## Regucalcin (Rgn), Mus musculus

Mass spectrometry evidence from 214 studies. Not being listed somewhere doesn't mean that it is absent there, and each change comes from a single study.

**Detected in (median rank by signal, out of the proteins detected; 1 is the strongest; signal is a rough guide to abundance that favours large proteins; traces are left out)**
* liver  no. 28 of 4300 (100 studies, middle half 19 to 63)
* primary hepatocytes  no. 120 of 4900 (2 studies, 93 to 150)
* late 2-cell embryo  no. 150 of 5200 (2 studies, 130 to 170)
* late 1-cell embryo  no. 160 of 5200 (2 studies, 150 to 180)
* MII oocytes  no. 220 of 3800 (4 studies, 140 to 360)
* hepatocytes  no. 240 of 3900 (5 studies, 8 to 740)
* morula  no. 210 of 2400 (4 studies, 130 to 390)
* germinal vesicle oocytes  no. 290 of 3800 (2 studies, 250 to 320)
* bone marrow stromal cells  no. 150 of 800 (1 study)
* 8-cell embryo  no. 240 of 1900 (4 studies, 170 to 280)
* 4-cell embryo  no. 240 of 1700 (4 studies, 160 to 300)
* 2-cell embryo  no. 300 of 1800 (2 studies)
* metaphase II oocytes  no. 290 of 1600 (1 study)
* 1-cell embryo  no. 340 of 2000 (2 studies, 280 to 410)
* blood plasma (Mus musculus with Candida albicans)  no. 180 of 450 (1 study)
* urine  no. 400 of 2000 (1 study)
* subcutaneous adipose tissue  no. 720 of 6200 (2 studies, 410 to 1000)
* oocytes and preimplantation embryos  no. 480 of 2600 (1 study)
* blastocyst  no. 640 of 4200 (5 studies, 430 to 1300)
* visceral adipose tissue  no. 800 of 6300 (2 studies, 350 to 1200)
* oocytes  no. 480 of 2000 (6 studies, 200 to 700)
* astrocytes  no. 840 of 6100 (1 study)
* reprogrammed hepatocytes  no. 790 of 3800 (1 study)
* epididymal white adipose tissue  no. 1100 of 6200 (3 studies, 850 to 3100)
* full-grown oocytes  no. 950 of 3200 (2 studies, 490 to 1400)
* liver sinusoidal endothelial cells  no. 1600 of 6500 (1 study)
* paw skin  no. 1800 of 6900 (2 studies, 1600 to 1900)
* hematopoietic progenitor cells  no. 2000 of 6600 (1 study)
* intestinal organoids  no. 1800 of 5300 (2 studies, 860 to 2800)
* intestine  no. 1700 of 4500 (3 studies, 1100 to 3700)
* Hoxb8-FL cells  no. 1400 of 2600 (1 study)
* subcutaneous white adipose tissue  no. 2200 of 6900 (2 studies, 2000 to 2500)
* neuroblastoma tumor  no. 2500 of 8200 (2 studies, 2200 to 2700)
* quadriceps muscle  no. 1500 of 3100 (1 study)
* sperm  no. 1800 of 4200 (3 studies, 1600 to 1900)
* pancreas  no. 2500 of 7400 (2 studies, 1800 to 3100)
* jejunum  no. 2100 of 5400 (3 studies, 740 to 3700)
* skeletal muscle  no. 2200 of 4600 (1 study)
* kidney  no. 2700 of 6000 (11 studies, middle half 2000 to 3200)
* small intestine epithelium  no. 2300 of 4200 (2 studies, 2000 to 2600)
* fetal liver HSPCs  no. 2300 of 3800 (1 study)
* γδT17 cells  no. 3000 of 6100 (1 study)
* lung  no. 3100 of 6300 (3 studies, 2600 to 4400)
* calvaria  no. 2700 of 4600 (1 study)
* NCU10K cells  no. 2400 of 3600 (1 study)
* pancreatic epithelial cells  no. 3000 of 5400 (1 study)
* small intestine  no. 3200 of 6000 (2 studies, 2200 to 4300)
* CD4+ T cells  no. 3500 of 7100 (2 studies, 2600 to 4400)
* T-cell blasts  no. 2700 of 4100 (1 study)
* kidney tubules  no. 3400 of 6600 (1 study)
* cortico-hippocampal neurons  no. 2600 of 3800 (1 study)
* brown adipose tissue  no. 3200 of 5600 (2 studies, 2100 to 4400)
* Hoxb8-derived neutrophils  no. 2700 of 3900 (1 study)
* pancreatic islets  no. 3400 of 5900 (5 studies, 1100 to 5800)
* spleen  no. 4100 of 8300 (3 studies, 2900 to 4500)
* stomach  no. 4100 of 7700 (1 study)
* C2C12 cells  no. 4100 of 7200 (1 study)
* podocytes  no. 4400 of 7400 (1 study)
* cultured microglia  no. 4400 of 7000 (1 study)
* NIH-3T3 cells  no. 4500 of 6800 (1 study)
* thoracic aorta  no. 5100 of 7900 (1 study)
* cortical neurons  no. 5500 of 8600 (1 study)

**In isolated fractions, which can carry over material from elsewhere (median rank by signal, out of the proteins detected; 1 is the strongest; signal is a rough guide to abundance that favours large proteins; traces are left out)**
* liver, cytoplasm  no. 10 of 6600 (1 study)
* liver, post-nuclear supernatant  no. 9 of 3800 (1 study)
* primary hepatocytes, culture medium  no. 9 of 2900 (1 study)
* liver, membranes  no. 50 of 3500 (1 study)
* hepatocytes, culture medium  no. 54 of 1400 (1 study)
* mouse embryonic fibroblasts, extracellular vesicles  no. 58 of 280 (1 study)
* MIN6 cells, extracellular vesicles  no. 140 of 1100 (1 study)
* primary hepatocytes, insoluble fraction  no. 290 of 2200 (1 study)
* liver, mitochondria  no. 300 of 2300 (4 studies, 66 to 700)
* liver, nuclear extract  no. 520 of 6500 (1 study)
* liver, nucleus  no. 380 of 2800 (1 study)
* bone marrow neutrophils, neutrophil extracellular traps (Mus musculus with SFTS virus)  no. 660 of 4200 (1 study)

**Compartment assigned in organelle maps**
* cytoplasm  liver

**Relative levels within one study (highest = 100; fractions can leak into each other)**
* liver 100, skeletal muscle 17, lung 16, heart 14, down to cerebellum 11
* liver 100, brain 5, kidney 5
* 4-cell embryo 100, late 2-cell embryo 88, morula 76, 8-cell embryo 74, down to blastocyst 33
* liver 100, brain 7, kidney 4
* liver 100, small intestine 1, heart 1, kidney 1, down to gonadal adipose tissue 1
* paw skin 100, dorsal spinal cord 10
* fractions of 4T1 cells: small extracellular vesicles 100, 2800 g pellet 3, large extracellular vesicles 3

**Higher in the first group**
* Candida albicans infection vs naive, in wild-type mice, in blood plasma of C57BL/6J wild-type mice: 4.7x (n=6)
* yeast infection (72 h) vs naive, in wild-type mice, in blood plasma of 8-week-old C57BL/6J wild-type mice: 4.7x (n=6)
* 5 days after Trypanosoma brucei brucei infection vs before infection, in haptoglobin-knockout mice, in blood plasma of haptoglobin-knockout mice: quantified only in Hp-/-, infected (n=4)
* CD3/CD28 activation for 24 h vs non-stimulated, empty vector, in primary CD4+ T cells from mice transduced with an empty vector: 1.8x (n=4)
* CD3/CD28 activation for 48 h vs non-stimulated, empty vector, in primary CD4+ T cells from mice transduced with an empty vector: 3x (n=4)
* CYLD-deficient vs wild-type, day 3 of reprogramming, in mouse embryonic fibroblasts and early iPSC colonies during reprogramming with Yamanaka factors: quantified only in KO day 3 (n=3)
* CYLD-deficient vs wild-type, day 4 of reprogramming, in mouse embryonic fibroblasts and early iPSC colonies during reprogramming with Yamanaka factors: 2.5x (n=3)
* 6-AN/Cys@ZIF-8 (24 h) vs untreated, in mouse Hepa1-6 hepatoma cells: 1.7x (n=4)
* differentiated enterocyte-like state (Wnt inhibition with IWP-2) vs crypt-like state (Wnt stimulation with CHIR99021), in mini-gut organoids grown from mouse Lgr5+ intestinal stem cells in Matrigel: 10x (n=3)
* differentiated (Wnt inhibition, IWP-2) vs crypt-like (Wnt stimulation, CHIR99021), in mini-gut organoids grown in Matrigel from mouse Lgr5+ intestinal stem cells: 10x (n=3)
* 4-OHT-induced Cdk8 deletion (Cdk8/19 knockout) vs ethanol vehicle, in small intestinal organoids from VillinCreER T2 Cdk8 flox/flox Cdk19 knockout mice: 1.9x (n=3)
* NPLC0393 vs no NPLC0393, both with CCl4, in liver of male C57BL/6 mice: 1.6x (n=3)
* 4 weeks vs 1 week of age, in liver of C57BL/6J mice: 1.8x (n=10)
* p62 S351A knock-in vs p62 wild type, both with hepatocyte Atg7 knockout, in cytoplasmic fraction of livers from 3-month-old C57BL/6 mice: 3x
* p62 T352A knock-in vs p62 wild type, both with hepatocyte Atg7 knockout, in cytoplasmic fraction of livers from 3-month-old C57BL/6 mice: 3.5x
* postnatal day 15 vs day 10, in oocytes isolated from mouse ovaries: 10x (n=6)
* heat stress vs control, in mouse RAW264.7 macrophage cells: 7.1x (n=3)

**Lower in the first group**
* blastocyst vs full-grown oocyte, in blastocysts from C57BL/6J female x PWK/PhJ male mice, cultured in vitro from 8-cell embryos vs full-grown oocytes of C57BL/6J female mice: 4x (n=2)
* mTOR inhibitor (5 days) vs normal E4.5, in single pre-implantation mouse embryos: 2.4x (n=4)
* Hpb infection (day 14) vs naive, in mast cell ST2 cKO mice, in duodenum of adult MCPT5Cre x ST2f/f mast cell ST2 conditional knockout mice: 2.1x (n=4)
* LPS (24 h) vs untreated, in Kdm5b knockout cells, in immortalized adult-derived mouse microglial (IMG) cells: 1.8x (n=3)
* Coxiella burnetii infection vs uninfected, in extracellular vesicles from J774 mouse macrophage cultures: 2x
* DEN-induced tumor vs saline-treated liver, in mitochondria isolated from liver of adult C3H/HeJ mice: 6.1x (n=8)
* DEN-induced tumor vs nontumor tissue of DEN-treated mice, in mitochondria isolated from liver of adult C3H/HeJ mice: 4x (n=9)
* hepatocyte-specific HyD-LIR-Venus expression (Alb-Cre) vs HyD-LIR flox/flox control without Cre, in livers of 5-week-old HyD-LIR flox/flox mice: 3.3x
* Apc/Smad4 intestinal cancer cachexia vs wild-type littermates, females, in liver of C57BL/6N-background mice: 1.7x (n=2)
* Apc/Smad4 intestinal cancer cachexia vs wild-type littermates, males, in liver of C57BL/6N-background mice: 1.6x (n=2)
* SEKI melanoma xenograft cachexia vs tumour-free controls, females, in liver of BALB/c nude mice: 1.6x (n=2)
* CDAHFD vs regular chow, in liver of mice: 1.7x (n=6)
* CCl4 vs olive oil control, in liver of male C57BL/6 mice: 2.1x (n=3)
* MYC-driven hepatocellular carcinoma (MYC on) vs normal liver (MYC off), in liver of LAP-tTA/tetO-MYC mice: 19x (n=9)
* hepatocyte Tsc1 knockout with RagA GTP vs wild type, in livers of adult female mice after 24 h fasting: 1.6x (n=4)
* liver-specific Lonp1 knockout vs wild type, in liver of mice: 2.7x (n=3)
* hepatocyte-specific Atg7 knockout vs control, in cytoplasmic fraction of livers from 3-month-old C57BL/6 mice: 3.6x
* long-acting glucagon analogue vs vehicle, chow diet, in liver of mice: 3.8x (n=4)
* long-acting glucagon analogue vs vehicle, wild type on high-fat diet, in liver of mice: 3.1x (n=4)
* 450 mOsm/l medium vs 350 mOsm/l control, both at 37 °C, in quiescent primary lung fibroblasts from mice, grown to confluence in culture: 1.4x (n=2)
* 32 °C vs 37 °C, both in 350 mOsm/l medium, in quiescent primary lung fibroblasts from mice, grown to confluence in culture: 1.5x (n=2)
* IL-4 and IL-33 vs untreated, in cultured primary mouse mast cells: 1.5x (n=4)
* 8F mini-oocytes (day 21) vs in vivo fully grown oocytes, in oocyte-like cells (mini-oocytes) induced in culture from mouse embryonic stem cells vs fully grown oocytes collected from ovaries of mice: 29x (n=3)
* beta-cell Vps41 knockout vs floxed control, in pancreatic islets of female mice: 2x (n=3)
* Pkp2 conditional knockout vs control, in right ventricle of mice: 1.4x (n=5)

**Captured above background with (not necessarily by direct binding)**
* LysoTag lysosome IP vs mock IP, VPS35 D620N, in anti-HA pull-downs from immortalized mouse embryonic fibroblasts: 12x (n=6)

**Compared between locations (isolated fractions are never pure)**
* kidney vs liver, in Mus musculus ribosomes: quantified only in Liver (n=4)
* kidney vs liver, ZT4, in Mus musculus nuclear extract: quantified only in Liver ZT4 (n=3)
* kidney vs liver, ZT7, in Mus musculus nuclear extract: 3.4x lower (n=3)
* lobule layer 8 vs lobule layer 1, in hepatocytes sorted by CD73 and E-cadherin from mouse liver: 11x lower (n=5)
* liver vs kidney, in Mus musculus: 7.5x higher (n=4)
* liver vs brain, in Mus musculus: 19x higher (n=2)
* pericentric heterochromatin vs whole nuclei, liver, in Mus musculus liver: 14x lower (n=3)
* liver vs brain, in Mus musculus: 15x higher (n=2)
* lung vs liver, ZT7, in Mus musculus nuclear extract: quantified only in Liver ZT7 (n=3)
* lung vs liver, ZT10, in Mus musculus nuclear extract: quantified only in Liver ZT10 (n=3)

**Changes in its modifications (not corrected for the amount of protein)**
* S3 phosphorylation (Q64374): long-acting glucagon analogue vs vehicle, chow diet, in liver of mice: 4.1x lower (n=4)